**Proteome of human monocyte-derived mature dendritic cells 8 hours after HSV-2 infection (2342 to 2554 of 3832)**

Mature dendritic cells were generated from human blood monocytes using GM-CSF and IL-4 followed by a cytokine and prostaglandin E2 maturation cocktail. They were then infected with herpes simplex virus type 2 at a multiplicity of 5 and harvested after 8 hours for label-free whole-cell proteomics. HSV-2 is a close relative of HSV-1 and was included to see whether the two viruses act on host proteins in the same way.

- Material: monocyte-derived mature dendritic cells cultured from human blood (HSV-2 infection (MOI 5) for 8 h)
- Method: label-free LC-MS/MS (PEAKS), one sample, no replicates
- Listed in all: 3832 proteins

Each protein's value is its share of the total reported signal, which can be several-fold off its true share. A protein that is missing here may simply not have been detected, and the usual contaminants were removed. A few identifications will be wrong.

2342. UFSP2 – Ufm1-specific protease 2 | 29 ppm
2343. RCN2 – Reticulocalbin-2 | 29 ppm
2344. SYMPK – Symplekin | 29 ppm
2345. FAM107B – Protein FAM107B | 29 ppm
2346. TBCE – Tubulin-specific chaperone E | 29 ppm
2347. CKAP5 – Cytoskeleton-associated protein 5 | 29 ppm
2348. HSPBP1 – Hsp70-binding protein 1 | 29 ppm
2349. EIF2B3 – Translation initiation factor eIF2B subunit gamma | 29 ppm
2350. ITSN1 – Intersectin-1 | 29 ppm
2351. ELMOD2 – ELMO domain-containing protein 2 | 29 ppm
2352. BMP2K – BMP-2-inducible protein kinase | 29 ppm
2353. SMC3 – Structural maintenance of chromosomes protein 3 | 29 ppm
2354. TRAPPC4 – Trafficking protein particle complex subunit 4 | 29 ppm
2355. SORD – Sorbitol dehydrogenase | 29 ppm
2356. GMPS – GMP synthase [glutamine-hydrolyzing] | 29 ppm
2357. UL7 – Cytoplasmic envelopment protein 1 from Human herpesvirus 1 | 29 ppm
2358. UMPS – Uridine 5'-monophosphate synthase | 29 ppm
2359. ACP2 – Lysosomal acid phosphatase | 28 ppm
2360. PALM2AKAP2 – PALM2-AKAP2 fusion protein | 28 ppm
2361. TAB1 – TGF-beta-activated kinase 1 and MAP3K7-binding protein 1 | 28 ppm
2362. FN3KRP – Ketosamine-3-kinase | 28 ppm
2363. SDS – L-serine dehydratase/L-threonine deaminase | 28 ppm
2364. ACADSB – Short/branched chain specific acyl-CoA dehydrogenase, mitochondrial | 28 ppm
2365. ZC3H7B – Zinc finger CCCH domain-containing protein 7B | 28 ppm
2366. FCER2 – Low affinity immunoglobulin epsilon Fc receptor | 28 ppm
2367. FHL1 – Four and a half LIM domains protein 1 | 28 ppm
2368. WDR26 – WD repeat-containing protein 26 | 28 ppm
2369. MRPL15 – Large ribosomal subunit protein uL15m | 28 ppm
2370. RHOB – Rho-related GTP-binding protein RhoB | 28 ppm
2371. DHX32 – Putative pre-mRNA-splicing factor ATP-dependent RNA helicase DHX32 | 28 ppm
2372. GOLT1B – Vesicle transport protein GOT1B | 28 ppm
2373. PPP6R2 – Serine/threonine-protein phosphatase 6 regulatory subunit 2 | 28 ppm
2374. MELTF – Melanotransferrin | 28 ppm
2375. LUC7L3 – Cisplatin resistance-associated overexpressed protein isoform CRA_b | 28 ppm
2376. ASL – Argininosuccinate lyase | 28 ppm
2377. WDR7 – WD repeat-containing protein 7 | 28 ppm
2378. IRF3 – Interferon regulatory factor 3 | 28 ppm
2379. SCAMP1 – Secretory carrier-associated membrane protein 1 | 28 ppm
2380. DNAJC9 – DnaJ homolog subfamily C member 9 | 28 ppm
2381. MT-ND1 – NADH-ubiquinone oxidoreductase chain 1 | 28 ppm
2382. YKT6 – Synaptobrevin homolog YKT6 | 28 ppm
2383. EXOC5 – Exocyst complex component 5 | 28 ppm
2384. CRELD2 – Protein disulfide isomerase CRELD2 | 28 ppm
2385. TMEM192 – Transmembrane protein 192 | 28 ppm
2386. COQ9 – Ubiquinone biosynthesis protein COQ9, mitochondrial | 28 ppm
2387. APOBEC3C – DNA dC->dU-editing enzyme APOBEC-3C | 28 ppm
2388. HECTD1 – E3 ubiquitin-protein ligase HECTD1 | 28 ppm
2389. UL36 – Large tegument protein deneddylase from Human herpesvirus 1 | 27 ppm
2390. UBE2O – (E3-independent) E2 ubiquitin-conjugating enzyme | 27 ppm
2391. RUFY3 – Protein RUFY3 | 27 ppm
2392. EPB41L3 – Band 4.1-like protein 3 | 27 ppm
2393. NASP – Nuclear autoantigenic sperm protein | 27 ppm
2394. LPGAT1 – Acyl-CoA:lysophosphatidylglycerol acyltransferase 1 | 27 ppm
2395. JUNB – Transcription factor JunB | 27 ppm
2396. LHPP – Phospholysine phosphohistidine inorganic pyrophosphate phosphatase | 27 ppm
2397. CIRBP – Cold-inducible RNA-binding protein | 27 ppm
2398. OTUD6B – Deubiquitinase OTUD6B | 27 ppm
2399. PPP2R2A – Serine/threonine-protein phosphatase 2A 55 kDa regulatory subunit B alpha isoform | 27 ppm
2400. PTDSS1 – Phosphatidylserine synthase 1 | 27 ppm
2401. TMEM214 – Transmembrane protein 214 | 27 ppm
2402. WDR5 – WD repeat-containing protein 5 | 27 ppm
2403. CPNE2 – Copine-2 | 27 ppm
2404. MTREX – Exosome RNA helicase MTR4 | 27 ppm
2405. VPS41 – Vacuolar protein sorting-associated protein 41 homolog | 27 ppm
2406. TSG101 – Tumor susceptibility gene 101 protein | 27 ppm
2407. NUP54 – Nucleoporin p54 | 27 ppm
2408. MTHFS – 5-formyltetrahydrofolate cyclo-ligase | 27 ppm
2409. CCDC93 – Coiled-coil domain-containing protein 93 | 27 ppm
2410. HEATR5B – HEAT repeat-containing protein 5B | 27 ppm
2411. CUL3 – Cullin-3 | 27 ppm
2412. BIRC6 – Dual E2 ubiquitin-conjugating enzyme/E3 ubiquitin-protein ligase BIRC6 | 27 ppm
2413. ARFGAP1 – ADP-ribosylation factor GTPase-activating protein 1 | 27 ppm
2414. XPO5 – Exportin-5 | 27 ppm
2415. AFTPH – Aftiphilin | 27 ppm
2416. NCLN – BOS complex subunit NCLN | 27 ppm
2417. MRPS35 – Small ribosomal subunit protein mS35 | 27 ppm
2418. TMEM41A – Transmembrane protein 41A | 27 ppm
2419. TBC1D1 – TBC1 domain family member 1 | 27 ppm
2420. PRPF6 – Pre-mRNA-processing factor 6 | 27 ppm
2421. OTULINL – Inactive ubiquitin thioesterase OTULINL | 27 ppm
2422. TIA1 – Nucleolysin TIA-1 isoform p40 | 27 ppm
2423. SIGLEC9 – Sialic acid-binding Ig-like lectin 9 | 27 ppm
2424. HCCS – Holocytochrome c-type synthase | 27 ppm
2425. GBP2 – Guanylate-binding protein 2 | 26 ppm
2426. MAP2K2 – Dual specificity mitogen-activated protein kinase kinase 2 | 26 ppm
2427. VPS36 – Vacuolar protein-sorting-associated protein 36 | 26 ppm
2428. KIAA0930 – Uncharacterized protein KIAA0930 | 26 ppm
2429. SAP30BP – SAP30-binding protein | 26 ppm
2430. RABGEF1 – Rab5 GDP/GTP exchange factor | 26 ppm
2431. PRAM1 – PML-RARA-regulated adapter molecule 1 | 26 ppm
2432. CAMK1 – Calcium/calmodulin-dependent protein kinase type 1 | 26 ppm
2433. PDS5A – Sister chromatid cohesion protein PDS5 homolog A | 26 ppm
2434. EMC4 – ER membrane protein complex subunit 4 | 26 ppm
2435. MROH1 – Maestro heat-like repeat-containing protein family member 1 | 26 ppm
2436. PNKD – Probable thioesterase PNKD | 26 ppm
2437. PAK1 – Serine/threonine-protein kinase PAK 1 | 26 ppm
2438. POLDIP3 – Polymerase delta-interacting protein 3 | 26 ppm
2439. MAP7D1 – MAP7 domain-containing protein 1 | 26 ppm
2440. MTHFR – Methylenetetrahydrofolate reductase (NADPH) | 26 ppm
2441. PPP1R8 – Nuclear inhibitor of protein phosphatase 1 | 26 ppm
2442. WDR48 – WD repeat-containing protein 48 | 26 ppm
2443. GTF2I – General transcription factor II-I | 26 ppm
2444. SSH1 – Protein phosphatase Slingshot homolog 1 | 26 ppm
2445. NDUFB11 – NADH dehydrogenase [ubiquinone] 1 beta subcomplex subunit 11, mitochondrial | 26 ppm
2446. RAPH1 – Ras-associated and pleckstrin homology domains-containing protein 1 | 26 ppm
2447. DENND10 – DENN domain-containing protein 10 | 26 ppm
2448. OPA1 – Dynamin-like GTPase OPA1, mitochondrial | 26 ppm
2449. PRPSAP1 – Phosphoribosyl pyrophosphate synthase-associated protein 1 | 26 ppm
2450. LILRB1 – Leukocyte immunoglobulin-like receptor subfamily B member 1 | 26 ppm
2451. TRMT112 – Multifunctional methyltransferase subunit TRM112-like protein | 26 ppm
2452. FOXO1 – Forkhead box protein O1 | 25 ppm
2453. FRYL – Protein furry homolog-like | 25 ppm
2454. PTPN7 – Tyrosine-protein phosphatase non-receptor type 7 | 25 ppm
2455. OXA1L – Mitochondrial inner membrane protein OXA1L | 25 ppm
2456. HTT – Huntingtin | 25 ppm
2457. PRKAR1B – cAMP-dependent protein kinase type I-beta regulatory subunit | 25 ppm
2458. GLTP – Glycolipid transfer protein | 25 ppm
2459. DTYMK – Thymidylate kinase | 25 ppm
2460. ISG15 – Ubiquitin-like protein ISG15 | 25 ppm
2461. NOP58 – Nucleolar protein 58 | 25 ppm
2462. CHMP3 – Charged multivesicular body protein 3 | 25 ppm
2463. TMCC3 – Transmembrane and coiled-coil domain family 3 isoform CRA_c | 25 ppm
2464. NBEAL2 – Neurobeachin-like protein 2 | 25 ppm
2465. VPS51 – Vacuolar protein sorting-associated protein 51 homolog | 25 ppm
2466. SCYL2 – SCY1-like protein 2 | 25 ppm
2467. ITGA4 – Integrin alpha-4 | 25 ppm
2468. UBASH3B – Ubiquitin-associated and SH3 domain-containing protein B | 25 ppm
2469. NDUFA7 – NADH dehydrogenase [ubiquinone] 1 alpha subcomplex subunit 7 | 25 ppm
2470. GPAT4 – Glycerol-3-phosphate acyltransferase 4 | 25 ppm
2471. PPP3R1 – Calcineurin subunit B type 1 | 25 ppm
2472. TIAM1 – Rho guanine nucleotide exchange factor TIAM1 | 25 ppm
2473. AGAP3 – Arf-GAP with GTPase, ANK repeat and PH domain-containing protein 3 | 25 ppm
2474. CTNND1 – Catenin delta-1 | 25 ppm
2475. GALNT7 – N-acetylgalactosaminyltransferase 7 | 25 ppm
2476. MTA2 – Metastasis-associated protein MTA2 | 25 ppm
2477. ARHGAP31 – Rho GTPase-activating protein 31 | 24 ppm
2478. ATP6V0A1 – V-type proton ATPase 116 kDa subunit a 1 | 24 ppm
2479. PPIL3 – Peptidyl-prolyl cis-trans isomerase | 24 ppm
2480. NDUFA13 – NADH dehydrogenase [ubiquinone] 1 alpha subcomplex subunit 13 | 24 ppm
2481. DFFA – DNA fragmentation factor subunit alpha | 24 ppm
2482. CD82 – CD82 antigen | 24 ppm
2483. NUMA1 – Nuclear mitotic apparatus protein 1 | 24 ppm
2484. CMC1 – COX assembly mitochondrial protein homolog | 24 ppm
2485. PIGS – GPI-anchor transamidase component PIGS | 24 ppm
2486. NDUFS6 – NADH dehydrogenase [ubiquinone] iron-sulfur protein 6, mitochondrial | 24 ppm
2487. UEVLD – Ubiquitin-conjugating enzyme E2 variant 3 | 24 ppm
2488. PRPF31 – U4/U6 small nuclear ribonucleoprotein Prp31 | 24 ppm
2489. MPI – Mannose-6-phosphate isomerase | 24 ppm
2490. METAP2 – Methionine aminopeptidase 2 | 24 ppm
2491. CCL17 – C-C motif chemokine 17 | 24 ppm
2492. C11orf54 – Ester hydrolase C11orf54 | 24 ppm
2493. SMARCC1 – SWI/SNF complex subunit SMARCC1 | 24 ppm
2494. SKIC3 – Superkiller complex protein 3 | 24 ppm
2495. CLNS1A – Methylosome subunit pICln | 24 ppm
2496. TBL1XR1 – F-box-like/WD repeat-containing protein TBL1XR1 | 24 ppm
2497. CD209 – CD209 antigen | 24 ppm
2498. ATP2C1 – Calcium-transporting ATPase type 2C member 1 | 24 ppm
2499. USP25 – Ubiquitin carboxyl-terminal hydrolase 25 | 24 ppm
2500. STRN3 – Striatin-3 | 24 ppm
2501. DYNLT3 – Dynein light chain Tctex-type 3 | 24 ppm
2502. PPP4R2 – Serine/threonine-protein phosphatase 4 regulatory subunit 2 | 24 ppm
2503. RNF31 – E3 ubiquitin-protein ligase RNF31 | 24 ppm
2504. ARHGEF6 – Rho guanine nucleotide exchange factor 6 | 24 ppm
2505. gK – Envelope glycoprotein K from Human herpesvirus 1 | 24 ppm
2506. ADAM17 – Disintegrin and metalloproteinase domain-containing protein 17 | 24 ppm
2507. MARK2 – Non-specific serine/threonine protein kinase | 24 ppm
2508. RNF20 – E3 ubiquitin-protein ligase BRE1A | 24 ppm
2509. FAM136A – Protein FAM136A | 24 ppm
2510. GIGYF2 – GRB10-interacting GYF protein 2 | 24 ppm
2511. CLIC6 – Chloride intracellular channel protein 6 | 23 ppm
2512. CORO7 – Coronin-7 | 23 ppm
2513. DTD1 – D-aminoacyl-tRNA deacylase 1 | 23 ppm
2514. TYK2 – Tyrosine-protein kinase | 23 ppm
2515. PSIP1 – PC4 and SFRS1-interacting protein | 23 ppm
2516. A0A0B4J203 – receptor protein-tyrosine kinase | 23 ppm
2517. MAPKAPK2 – MAP kinase-activated protein kinase 2 | 23 ppm
2518. PAPOLA – Poly(A) polymerase alpha | 23 ppm
2519. SLC39A11 – Zinc transporter ZIP11 | 23 ppm
2520. POLR2G – DNA-directed RNA polymerase II subunit RPB7 | 23 ppm
2521. TMEM165 – Transmembrane protein 165 | 23 ppm
2522. FHOD1 – FH1/FH2 domain-containing protein 1 | 23 ppm
2523. FDX1 – Adrenodoxin, mitochondrial | 23 ppm
2524. EXOC1 – Exocyst complex component 1 | 23 ppm
2525. YY1 – Transcriptional repressor protein YY1 | 23 ppm
2526. MRPL50 – Large ribosomal subunit protein mL50 | 23 ppm
2527. IFIT2 – Interferon-induced protein with tetratricopeptide repeats 2 | 23 ppm
2528. NUMB – Protein numb homolog | 23 ppm
2529. YTHDF3 – YTH domain family member 3 isoform CRA_a | 23 ppm
2530. OSTM1 – Osteopetrosis-associated transmembrane protein 1 | 23 ppm
2531. ALAS1 – 5-aminolevulinate synthase, non-specific, mitochondrial | 23 ppm
2532. ALDH3B1 – Aldehyde dehydrogenase family 3 member B1 | 23 ppm
2533. KIFBP – KIF-binding protein | 23 ppm
2534. SMNDC1 – Survival of motor neuron-related-splicing factor 30 | 23 ppm
2535. VKORC1L1 – Vitamin K epoxide reductase complex subunit 1-like protein 1 | 23 ppm
2536. MAGED2 – Melanoma-associated antigen D2 | 23 ppm
2537. PRKAG1 – 5'-AMP-activated protein kinase subunit gamma-1 | 23 ppm
2538. CPSF7 – Cleavage and polyadenylation specificity factor subunit 7 | 23 ppm
2539. PSTPIP1 – Proline-serine-threonine phosphatase-interacting protein 1 | 23 ppm
2540. COMMD10 – COMM domain-containing protein 10 | 23 ppm
2541. RABGAP1L – Rab GTPase-activating protein 1-like | 23 ppm
2542. ANTXR2 – Anthrax toxin receptor 2 | 23 ppm
2543. DCXR – L-xylulose reductase | 23 ppm
2544. PLSCR1 – Phospholipid scramblase | 23 ppm
2545. BIN1 – Myc box-dependent-interacting protein 1 | 22 ppm
2546. TJP2 – Tight junction protein 2 | 22 ppm
2547. NCOA3 – Nuclear receptor coactivator 3 | 22 ppm
2548. TBC1D10B – TBC1 domain family member 10B | 22 ppm
2549. LRRFIP2 – Leucine-rich repeat flightless-interacting protein 2 | 22 ppm
2550. FNDC3A – Fibronectin type-III domain-containing protein 3A | 22 ppm
2551. FAHD2A – Oxaloacetate tautomerase FAHD2A, mitochondrial | 22 ppm
2552. TMPIT – Transmembrane protein 120A | 22 ppm
2553. MT-ND5 – NADH-ubiquinone oxidoreductase chain 5 | 22 ppm
2554. SMARCA5 – SWI/SNF-related matrix-associated actin-dependent regulator of chromatin subfamily A member 5 | 22 ppm